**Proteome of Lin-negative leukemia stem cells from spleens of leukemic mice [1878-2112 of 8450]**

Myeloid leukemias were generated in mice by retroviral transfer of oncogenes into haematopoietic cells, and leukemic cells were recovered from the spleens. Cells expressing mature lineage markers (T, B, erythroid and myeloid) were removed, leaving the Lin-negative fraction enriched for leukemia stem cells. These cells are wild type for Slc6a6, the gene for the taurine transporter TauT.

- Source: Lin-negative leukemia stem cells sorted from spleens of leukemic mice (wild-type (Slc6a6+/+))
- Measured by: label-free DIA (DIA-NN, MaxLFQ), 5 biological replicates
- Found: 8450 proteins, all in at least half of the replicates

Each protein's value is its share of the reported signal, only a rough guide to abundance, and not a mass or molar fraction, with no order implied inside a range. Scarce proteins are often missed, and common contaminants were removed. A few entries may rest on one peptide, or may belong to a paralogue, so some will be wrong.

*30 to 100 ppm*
Gene name	Protein name
Abcc5	ATP-binding cassette sub-family C member 5
Abi1	Abl interactor 1
Add1	Alpha-adducin
Afg2b	ATPase family gene 2 protein homolog B
Agfg1	Arf-GAP domain and FG repeat-containing protein 1
Akap13	A-kinase anchor protein 13
Akr1a1	Aldo-keto reductase family 1 member A1
Akt1	RAC-alpha serine/threonine-protein kinase
Ampd2	AMP deaminase 2
Anapc2	Anaphase-promoting complex subunit 2
Anapc7	Anaphase-promoting complex subunit 7
Ap2a2	AP-2 complex subunit alpha-2
Apbb1ip	Amyloid beta A4 precursor protein-binding family B member 1-interacting protein
Arl6ip5	PRA1 family protein 3
Atp6v1e1	V-type proton ATPase subunit E 1
Atrx	Transcriptional regulator ATRX
Bag2	BAG family molecular chaperone regulator 2
Bccip	BRCA2 and CDKN1A-interacting protein
Bles03	UPF0696 protein C11orf68 homolog
Bola1	BolA-like protein 1
Bola2	BolA-like protein 2
Bud31	Protein BUD31 homolog
Ccdc86	Coiled-coil domain-containing protein 86
Ccs	Copper chaperone for superoxide dismutase
Cd2bp2	CD2 antigen cytoplasmic tail-binding protein 2
Cd9	CD9 antigen
Cda	Cytidine deaminase
Cdc40	Pre-mRNA-processing factor 17
Cdh23	Cadherin-23
Cdipt	CDP-diacylglycerol--inositol 3-phosphatidyltransferase
Cdk11b	Cyclin-dependent kinase 11B
Cers2	Ceramide synthase 2
Chmp1b2	Charged multivesicular body protein 1B2
Clca3a1	Calcium-activated chloride channel regulator 3A-1
Clpx	ATP-dependent clpX-like chaperone, mitochondrial
Coasy	Bifunctional coenzyme A synthase
Cops5	COP9 signalosome complex subunit 5
Coro7	Coronin-7
Cr1l	Complement component receptor 1-like protein
Creg1	Protein CREG1
Crybg1	Crystallin beta-gamma domain-containing 1
Cstf1	Cleavage stimulation factor subunit 1
Ctr9	RNA polymerase-associated protein CTR9 homolog
Cul2	Cullin-2
Cyb5b	Cytochrome b5 type B
Ddx50	ATP-dependent RNA helicase DDX50
Denr	Density-regulated protein
Dglucy	D-glutamate cyclase, mitochondrial
Dhx37	DEAH (Asp-Glu-Ala-His) box polypeptide 37
Dnajc10	DnaJ homolog subfamily C member 10
Dnph1	5-hydroxymethyl-dUMP N-hydrolase
Drg1	Developmentally-regulated GTP-binding protein 1
Dtd1	D-aminoacyl-tRNA deacylase 1
Dync1i2	Cytoplasmic dynein 1 intermediate chain 2
Echdc1	Ethylmalonyl-CoA decarboxylase
Eea1	Early endosome antigen 1
Eed	Polycomb protein EED
Eif2b2	Translation initiation factor eIF2B subunit beta
Elf1	ETS-related transcription factor Elf-1
Emc6	ER membrane protein complex subunit 6
Epb41	Protein 4.1
Eps15	Epidermal growth factor receptor substrate 15
Erap1	Endoplasmic reticulum aminopeptidase 1
Ethe1	Persulfide dioxygenase ETHE1, mitochondrial
Exosc2	Exosome complex component RRP4
Exosc7	Exosome complex exonuclease RRP42
Faf2	FAS-associated factor 2
Fam98a	Protein FAM98A
Fcf1	rRNA-processing protein FCF1 homolog
Fech	Ferrochelatase, mitochondrial
Fmr1	Fragile X messenger ribonucleoprotein 1
Fv4	Retrovirus-related Env polyprotein from Fv-4 locus
Gabpa	GA-binding protein alpha chain
Gbp7	Guanylate-binding protein 7
Gcat	2-amino-3-ketobutyrate coenzyme A ligase, mitochondrial
Gne	Bifunctional UDP-N-acetylglucosamine 2-epimerase/N-acetylmannosamine kinase
Gnpda1	Glucosamine-6-phosphate deaminase 1
Gstm1	Glutathione S-transferase Mu 1
Gtf2e2	General transcription factor IIE subunit 2
Hccs	Holocytochrome c-type synthase
Hdgfl2	Hepatoma-derived growth factor-related protein 2
Hexb	Beta-hexosaminidase subunit beta
Hirip3	HIRA-interacting protein 3
Htra2	Serine protease HTRA2, mitochondrial
Huwe1	E3 ubiquitin-protein ligase HUWE1
Ifngr1	Interferon gamma receptor 1
Imp3	U3 small nucleolar ribonucleoprotein protein IMP3
Inf2	Inverted formin-2
Ints1	Integrator complex subunit 1
Ipo9	Importin-9
Isoc1	Isochorismatase domain-containing protein 1
Ist1	IST1 homolog
Itga6	Integrin alpha-6
Lcn2	Neutrophil gelatinase-associated lipocalin
Ldb1	LIM domain-binding protein 1
Lgals7	Galectin-7
Lmnb2	Lamin-B2
Lrpap1	Alpha-2-macroglobulin receptor-associated protein
Ltv1	Protein LTV1 homolog
Map2k1	Dual specificity mitogen-activated protein kinase kinase 1
Mapkapk5	MAP kinase-activated protein kinase 5
Mapre2	Microtubule-associated protein RP/EB family member 2
Meaf6	Chromatin modification-related protein MEAF6
Mlkl	Mixed lineage kinase domain-like protein
Mob1b/Mob1a	MOB kinase activator 1B
Mpp1	55 kDa erythrocyte membrane protein
Mrpl33	Large ribosomal subunit protein bL33m
Mrps22	Small ribosomal subunit protein mS22
Msi2	RNA-binding protein Musashi homolog 2
Mta1	Metastasis-associated protein MTA1
Mtco1	Cytochrome c oxidase subunit 1
Myo1d	Unconventional myosin-Id
Napa	Alpha-soluble NSF attachment protein
Napsa	Napsin-A
Ncapg	Non-SMC condensin I complex, subunit G
Ndrg1	Protein NDRG1
Necap2	Adaptin ear-binding coat-associated protein 2
Nipbl	Nipped-B-like protein
Nit2	Omega-amidase NIT2
Nol10	Nucleolar protein 10
Nol11	Nucleolar protein 11
Nol6	Nucleolar protein 6
Nploc4	Nuclear protein localization protein 4 homolog
Nptn	Neuroplastin
Nrm	Nurim
Nubp2	Cytosolic Fe-S cluster assembly factor NUBP2
Nudt16l1	Tudor-interacting repair regulator protein
Nup54	Nuclear pore complex protein Nup54
Nup58	Nucleoporin p58/p45
Nup62	Nuclear pore glycoprotein p62
Nup88	Nuclear pore complex protein Nup88
Nvl	Nuclear valosin-containing protein-like
Nxf1	Nuclear RNA export factor 1
Nxt1	NTF2-related export protein 1
Ociad1	OCIA domain-containing protein 1
Oga	Protein O-GlcNAcase
Osgep	tRNA N6-adenosine threonylcarbamoyltransferase
Papola	Poly(A) polymerase alpha
Pklr	Pyruvate kinase PKLR
Plcg2	1-phosphatidylinositol 4,5-bisphosphate phosphodiesterase gamma-2
Pola2	DNA polymerase alpha subunit B
Poldip3	Polymerase delta-interacting protein 3
Polr2a	DNA-directed RNA polymerase II subunit RPB1
Ppig	Peptidyl-prolyl cis-trans isomerase G
Ppp1cc	Serine/threonine-protein phosphatase PP1-gamma catalytic subunit
Ppp2r2a	Serine/threonine-protein phosphatase 2A 55 kDa regulatory subunit B alpha isoform
Ppp2r5c	Serine/threonine-protein phosphatase 2A 56 kDa regulatory subunit gamma isoform
Ppp4r3a	Serine/threonine-protein phosphatase 4 regulatory subunit 3A
Ppp5c	Serine/threonine-protein phosphatase 5
Ppp6r2	Serine/threonine-protein phosphatase 6 regulatory subunit 2
Prkaca	cAMP-dependent protein kinase catalytic subunit alpha
Prkar1a	cAMP-dependent protein kinase type I-alpha regulatory subunit
Prpf4	U4/U6 small nuclear ribonucleoprotein Prp4
Psmb10	Proteasome subunit beta type-10
Psph	Phosphoserine phosphatase
Ptp4a2	Protein tyrosine phosphatase type IVA 2
Ptpn2	Tyrosine-protein phosphatase non-receptor type 2
Ptrh2	Peptidyl-tRNA hydrolase 2, mitochondrial
Pts	6-pyruvoyl tetrahydrobiopterin synthase
Pus1	Pseudouridylate synthase 1 homolog
Pus10	tRNA pseudouridine synthase Pus10
Pycard	Apoptosis-associated speck-like protein containing a CARD
Pycr3	Pyrroline-5-carboxylate reductase 3
QNG1	Queuosine 5'-phosphate N-glycosylase/hydrolase
Rab32	Ras-related protein Rab-32
Rab9a	Ras-related protein Rab-9A
Rbm12	RNA-binding protein 12
Rbm26	RNA-binding protein 26
Rbm38	RNA-binding protein 38
Rbm5	RNA-binding protein 5
Rbpms	RNA-binding protein with multiple splicing
Rcsd1	CapZ-interacting protein
Rer1	Protein RER1
Rfc3	Replication factor C subunit 3
Rheb	GTP-binding protein Rheb
Ric8b	Chaperone Ric-8B
Ripor1	Rho family-interacting cell polarization regulator 1
Rnaset2a/Rnaset2b	Ribonuclease T2-A
Rpe	Ribulose-phosphate 3-epimerase
Rprd1b	Regulation of nuclear pre-mRNA domain-containing protein 1B
RTRAF	RNA transcription, translation and transport factor protein
S100a11	Protein S100-A11
Samm50	Sorting and assembly machinery component 50 homolog
Sdf2l1	Stromal cell-derived factor 2-like protein 1
Sec22b	Vesicle-trafficking protein SEC22b
Sec23b	Protein transport protein Sec23B
Selenot	Thioredoxin reductase-like selenoprotein T
Sephs2	Selenide, water dikinase 2
Septin8	Septin-8
Slc16a1	Monocarboxylate transporter 1
Slc25a20	Mitochondrial carnitine/acylcarnitine carrier protein
Slirp	SRA stem-loop-interacting RNA-binding protein, mitochondrial
Slk	STE20-like serine/threonine-protein kinase
Smarcc2	SWI/SNF complex subunit SMARCC2
Sms	Spermine synthase
Snx12	Sorting nexin-12
Sp110	Sp110 nuclear body protein
Srprb	Signal recognition particle receptor subunit beta
Stim1	Stromal interaction molecule 1
Stom	Stomatin
Stxbp6	Syntaxin-binding protein 6
Supt6h	Transcription elongation factor SPT6
Synj1	Synaptojanin-1
Taok3	Serine/threonine-protein kinase TAO3
Tbc1d22b	TBC1 domain family, member 22B
Tbcd	Tubulin-specific chaperone D
Thoc2	THO complex subunit 2
Thoc5	THO complex subunit 5 homolog
Thoc6	THO complex subunit 6 homolog
Timm17b	Mitochondrial import inner membrane translocase subunit Tim17-B
Tmem11	Transmembrane protein 11, mitochondrial
Tmem214	Transmembrane protein 214
Tmem30a	Cell cycle control protein 50A
Tmem70	Transmembrane protein 70, mitochondrial
Tomm34	Mitochondrial import receptor subunit TOM34
Trmt6	tRNA (adenine(58)-N(1))-methyltransferase non-catalytic subunit TRM6
Ttc1	Tetratricopeptide repeat protein 1
Tubg1	Tubulin gamma-1 chain
Uap1l1	UDP-N-acetylhexosamine pyrophosphorylase-like protein 1
Ube2z	Ubiquitin-conjugating enzyme E2 Z
Ubl5	Ubiquitin-like protein 5
Uck2	Uridine-cytidine kinase 2
Ufd1	Ubiquitin recognition factor in ER-associated degradation protein 1
Uhrf1	E3 ubiquitin-protein ligase UHRF1
Unc13d	Protein unc-13 homolog D
Urb1	Nucleolar pre-ribosomal-associated protein 1
Utp20	Small subunit processome component 20 homolog
Vasp	Vasodilator-stimulated phosphoprotein
Wdr36	WD repeat domain 36
Wdr82	WD repeat-containing protein 82
Yeats2	YEATS domain-containing protein 2
Yif1b	Protein YIF1B
Yy1	Transcriptional repressor protein YY1
Zc3h11a	Zinc finger CCCH domain-containing protein 11A
Zmat2	Zinc finger matrin-type protein 2